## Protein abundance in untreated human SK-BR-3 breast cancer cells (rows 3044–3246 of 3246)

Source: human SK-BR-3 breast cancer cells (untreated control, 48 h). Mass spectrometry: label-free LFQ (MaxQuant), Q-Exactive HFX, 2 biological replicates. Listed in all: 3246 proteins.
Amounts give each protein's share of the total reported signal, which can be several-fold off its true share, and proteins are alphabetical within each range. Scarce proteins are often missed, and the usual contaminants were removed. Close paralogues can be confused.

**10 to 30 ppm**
gene,name
ACOT9,"Acyl-coenzyme A thioesterase 9, mitochondrial"
ADPRS,ADP-ribosylhydrolase ARH3
AGO2,Protein argonaute-2
AKAP13,A-kinase anchor protein 13
ANO10,Anoctamin-10
AP3S1,AP-3 complex subunit sigma-1
APIP,Methylthioribulose-1-phosphate dehydratase
APOD,Apolipoprotein D
APOOL,MICOS complex subunit MIC27
APP,Amyloid-beta precursor protein
ARID1A,AT-rich interactive domain-containing protein 1A
ARL8A,ADP-ribosylation factor-like protein 8A
ARRDC1,Arrestin domain-containing protein 1
ATG16L1,Autophagy-related protein 16-1
ATL2,Atlastin-2
ATP2B4,Plasma membrane calcium-transporting ATPase 4
ATP9A,Probable phospholipid-transporting ATPase IIA
AVL9,Late secretory pathway protein AVL9 homolog
B4GALT1,"Beta-1,4-galactosyltransferase 1"
BAG1,BAG family molecular chaperone regulator 1
BAZ2A,Bromodomain adjacent to zinc finger domain protein 2A
BCL10,B-cell lymphoma/leukemia 10
BCL2L1,Bcl-2-like protein 1
CC2D1A,Coiled-coil and C2 domain-containing protein 1A
CCNH,Cyclin-H
CDAN1,Codanin-1
CDC23,Cell division cycle protein 23 homolog
CDK2,Cyclin-dependent kinase 2
CEP43,Centrosomal protein 43
CERT1,Ceramide transfer protein
CKAP4,Cytoskeleton-associated protein 4
CLCC1,Chloride channel CLIC-like protein 1
CLMN,Calmin
CMTR1,Cap-specific mRNA (nucleoside-2'-O-)-methyltransferase 1
CNOT3,CCR4-NOT transcription complex subunit 3
COG3,Conserved oligomeric Golgi complex subunit 3
COG8,Conserved oligomeric Golgi complex subunit 8
COMMD3,COMM domain-containing protein 3
COQ6,"Ubiquinone biosynthesis monooxygenase COQ6, mitochondrial"
CPSF4,Cleavage and polyadenylation specificity factor subunit 4
CUX1,Protein CASP
CYB561,Transmembrane ascorbate-dependent reductase CYB561
DCAF11,DDB1- and CUL4-associated factor 11
DDX55,ATP-dependent RNA helicase DDX55
DHX8,ATP-dependent RNA helicase DHX8
DRG2,Developmentally-regulated GTP-binding protein 2
DUS3L,tRNA-dihydrouridine(47) synthase [NAD(P)(+)]-like
ECT2,Protein ECT2
EHMT2,Histone-lysine N-methyltransferase EHMT2
EML2,Echinoderm microtubule-associated protein-like 2
EPHX2,Bifunctional epoxide hydrolase 2
ERBIN,Erbin
ERO1A,ERO1-like protein alpha
EXOC4,Exocyst complex component 4
FANCD2,Fanconi anemia group D2 protein
FAR1,Fatty acyl-CoA reductase 1
FRG1,Protein FRG1
FYCO1,FYVE and coiled-coil domain-containing protein 1
GET4,Golgi to ER traffic protein 4 homolog
GHDC,GH3 domain-containing protein
GOLGA4,Golgin subfamily A member 4
GPCPD1,Glycerophosphocholine phosphodiesterase GPCPD1
GPN1,GPN-loop GTPase 1
GTF2B,Transcription initiation factor IIB
HDGFL2,Hepatoma-derived growth factor-related protein 2
HEATR5A,HEAT repeat-containing protein 5A
HEATR5B,HEAT repeat-containing protein 5B
HMGCR,3-hydroxy-3-methylglutaryl-coenzyme A reductase
HOOK1,Protein Hook homolog 1
IFRD2,Interferon-related developmental regulator 2
IRF6,Interferon regulatory factor 6
ISG20L2,Interferon-stimulated 20 kDa exonuclease-like 2
KIAA2013,Uncharacterized protein KIAA2013
KIF22,Kinesin-like protein KIF22
KIF2A,Kinesin-like protein KIF2A
KIFC1,Kinesin-like protein KIFC1
KNOP1,Lysine-rich nucleolar protein 1
LAMTOR3,Ragulator complex protein LAMTOR3
LCLAT1,Lysocardiolipin acyltransferase 1
LGALSL,Galectin-related protein
LIMD1,LIM domain-containing protein 1
LMF2,Lipase maturation factor 2
LRWD1,Leucine-rich repeat and WD repeat-containing protein 1
LSM12,Protein LSM12
LSM6,U6 snRNA-associated Sm-like protein LSm6
LSR,Lipolysis-stimulated lipoprotein receptor
M0QYT0,RRM domain-containing protein
MAB21L4,Protein mab-21-like 4
MAGEA1,Melanoma-associated antigen 1
MAN1B1,"Endoplasmic reticulum mannosyl-oligosaccharide 1,2-alpha-mannosidase"
MFSD10,Major facilitator superfamily domain-containing protein 10
MICU1,"Calcium uptake protein 1, mitochondrial"
MIDEAS,Mitotic deacetylase-associated SANT domain protein
MTA3,Metastasis-associated protein MTA3
NCDN,Neurochondrin
NCOR2,Nuclear receptor corepressor 2
NDUFA7,NADH dehydrogenase [ubiquinone] 1 alpha subcomplex subunit 7
NEBL,Nebulette
NEDD4,E3 ubiquitin-protein ligase NEDD4
NFIB,Nuclear factor 1 B-type
NOL8,Nucleolar protein 8
NPC1,NPC intracellular cholesterol transporter 1
NUDT4/NUDT4B,Diphosphoinositol polyphosphate phosphohydrolase 2
OGFR,Opioid growth factor receptor
PARD6B,Partitioning defective 6 homolog beta
PARN,Poly(A)-specific ribonuclease PARN
PATJ,InaD-like protein
PATL1,Protein PAT1 homolog 1
PDCD10,Programmed cell death protein 10
PEX3,Peroxisomal biogenesis factor 3
PHF14,PHD finger protein 14
PIAS1/PIAS2,E3 SUMO-protein ligase PIAS1
PICK1,PRKCA-binding protein
PLIN2,Perilipin-2
POLA2,DNA polymerase alpha subunit B
POLR2M,"DNA-directed RNA polymerase II subunit GRINL1A, isoforms 4/5"
POLR3B,DNA-directed RNA polymerase III subunit RPC2
PPM1B,Protein phosphatase 1B
PPP6R1,Serine/threonine-protein phosphatase 6 regulatory subunit 1
PRKCA,Protein kinase C alpha type
PTPMT1,Phosphatidylglycerophosphatase and protein-tyrosine phosphatase 1
QTRT1,Queuine tRNA-ribosyltransferase catalytic subunit 1
RAB12,Ras-related protein Rab-12
RACGAP1,Rac GTPase-activating protein 1
RAPH1,Ras-associated and pleckstrin homology domains-containing protein 1
RNMT,mRNA cap guanine-N(7) methyltransferase
RPP40,Ribonuclease P protein subunit p40
SAAL1,Protein SAAL1
SBNO1,Protein strawberry notch homolog 1
SCAF1,"Splicing factor, arginine/serine-rich 19"
SEC24A,Protein transport protein Sec24A
SELENOO,"Protein adenylyltransferase SelO, mitochondrial"
SLC16A2,Monocarboxylate transporter 8
SLC29A1,Equilibrative nucleoside transporter 1
SNX12,Sorting nexin-12
SNX27,Sorting nexin-27
SORT1,Sortilin
SPECC1L,Cytospin-A
SRA1,Steroid receptor RNA activator 1
SSU72,RNA polymerase II subunit A C-terminal domain phosphatase SSU72
ST7,Suppressor of tumorigenicity 7 protein
STIM1,Stromal interaction molecule 1
STX4,Syntaxin-4
TACSTD2,Tumor-associated calcium signal transducer 2
TAF4,Transcription initiation factor TFIID subunit 4
TARS3,"Threonine--tRNA ligase 2, cytoplasmic"
TDP1,Tyrosyl-DNA phosphodiesterase 1
TDP2,Tyrosyl-DNA phosphodiesterase 2
TGFB3,Transforming growth factor beta-3 proprotein
TGOLN2,Trans-Golgi network integral membrane protein 2
TIMM29,Mitochondrial import inner membrane translocase subunit Tim29
TMEM14B/TMEM14DP,Transmembrane protein 14B
TMEM87B,Transmembrane protein 87B
TOR1AIP2,Torsin-1A-interacting protein 2
TRABD,TraB domain-containing protein
TRIM33,E3 ubiquitin-protein ligase TRIM33
TRIP4,Activating signal cointegrator 1
UBE2Z,Ubiquitin-conjugating enzyme E2 Z
UBIAD1,UbiA prenyltransferase domain-containing protein 1
UBL4A,Ubiquitin-like protein 4A
UNC93B1,Protein unc-93 homolog B1
URI1,Unconventional prefoldin RPB5 interactor 1
USP19,Ubiquitin carboxyl-terminal hydrolase 19
USP24,Ubiquitin carboxyl-terminal hydrolase 24
USP36,Ubiquitin carboxyl-terminal hydrolase 36
UTP6,U3 small nucleolar RNA-associated protein 6 homolog
VAMP7,Vesicle-associated membrane protein 7
VIPAS39,Spermatogenesis-defective protein 39 homolog
VPS18,Vacuolar protein sorting-associated protein 18 homolog
VPS53,Vacuolar protein sorting-associated protein 53 homolog
WBP2,WW domain-binding protein 2
WDR33,pre-mRNA 3' end processing protein WDR33
WIPI1,WD repeat domain phosphoinositide-interacting protein 1
WTAP,Pre-mRNA-splicing regulator WTAP
ZBTB7A,Zinc finger and BTB domain-containing protein 7A
ZC3H11A,Zinc finger CCCH domain-containing protein 11A
ZFPL1,Zinc finger protein-like 1
ZMYM3,Zinc finger MYM-type protein 3
ZNF185,Zinc finger protein 185

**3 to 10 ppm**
gene,protein
ACOT4,Peroxisomal succinyl-coenzyme A thioesterase
ADAM15,Disintegrin and metalloproteinase domain-containing protein 15
BCKDHB,"2-oxoisovalerate dehydrogenase subunit beta, mitochondrial"
CRAT,Carnitine O-acetyltransferase
CRTC2,CREB-regulated transcription coactivator 2
DPH5,Diphthine methyl ester synthase
ELP3,Elongator complex protein 3
EMC3,ER membrane protein complex subunit 3
ERGIC2,Endoplasmic reticulum-Golgi intermediate compartment protein 2
EXOC7,Exocyst complex component 7
FKBP8,Peptidyl-prolyl cis-trans isomerase FKBP8
GTF3C1,General transcription factor 3C polypeptide 1
LIMCH1,LIM and calponin homology domains-containing protein 1
MAEA,E3 ubiquitin-protein transferase MAEA
MYO9B,Unconventional myosin-IXb
PUM1,Pumilio homolog 1
SGSH,N-sulphoglucosamine sulphohydrolase
SMIM12,Small integral membrane protein 12
SP3,Transcription factor Sp3
STXBP3,Syntaxin-binding protein 3
TBC1D17,TBC1 domain family member 17
TFIP11,Tuftelin-interacting protein 11
ZFYVE19,Abscission/NoCut checkpoint regulator
ZNF316,Zinc finger protein 316